Title: Bos taurus PSMC5 (26S proteasome regulatory subunit 8)

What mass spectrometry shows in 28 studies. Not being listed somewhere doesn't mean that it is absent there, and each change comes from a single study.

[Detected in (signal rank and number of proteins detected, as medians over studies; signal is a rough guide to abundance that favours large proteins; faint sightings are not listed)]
- anterior pituitary: no. 360 of 3800 (1 study)
- MDBK cells: no. 350 of 3100 (1 study)
- MDBK cells (Bos taurus with Caprine alphaherpesvirus 1): no. 360 of 3100 (1 study)
- 8-12 cell embryo: no. 260 of 1600 (1 study)
- granulosa cells: no. 420 of 4100 (1 study)
- rumen epithelium: no. 360 of 3000 (1 study)
- soft palate epithelial cells (Bos taurus with Foot-and-mouth disease virus): no. 360 of 2400 (1 study)
- arcuate nucleus: no. 500 of 4300 (1 study)
- kidney: no. 580 of 5200 (1 study)
- 4-6 cell embryo: no. 330 of 1600 (1 study)
- blastocyst: no. 420 of 2200 (2 studies, 380 to 470)
- milk somatic cells: no. 390 of 1500 (1 study)
- embryo: no. 460 of 1700 (1 study)
- submandibular gland: no. 630 of 3100 (1 study)
- testis: no. 880 of 4400 (1 study)
- endometrial epithelial cells: no. 590 of 1700 (1 study)
- peripheral blood lymphocytes: no. 690 of 1900 (1 study)
- oocytes: no. 490 of 840 (1 study)
- myoblasts: no. 1200 of 4800 (1 study)
- corpus luteum: no. 760 of 1700 (1 study)
- cumulus cells: no. 860 of 2100 (1 study)
- skeletal muscle: no. 590 of 940 (1 study)
- sperm: no. 1100 of 1700 (3 studies, 740 to 1100)

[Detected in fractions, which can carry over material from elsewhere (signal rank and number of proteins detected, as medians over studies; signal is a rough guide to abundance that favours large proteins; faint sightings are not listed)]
- BL20 cells, extracellular vesicles (Bos taurus with Theileria annulata): no. 220 of 810 (1 study)
- lens cortex, insoluble fraction: no. 300 of 1200 (1 study)
- uterine fluid, extracellular vesicles: no. 310 of 1200 (1 study)
- ovarian medulla, decellularized extracellular matrix: no. 510 of 2200 (1 study)
- seminal plasma, extracellular vesicles: no. 470 of 1800 (1 study)
- oviduct, decellularized extracellular matrix: no. 580 of 2500 (1 study)
- endometrium, decellularized extracellular matrix: no. 550 of 1900 (1 study)

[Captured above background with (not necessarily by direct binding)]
- immunoprecipitates from bovine testis; anti-alpha4s pull-down vs OX8 control antibody pull-down: 3.2x (n=4)

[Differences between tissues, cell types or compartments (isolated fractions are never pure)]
- insoluble fraction of lens cortex fiber cells from bovine lenses; outer cortex region 1 vs outer cortex region 2: 1.8x lower (n=4)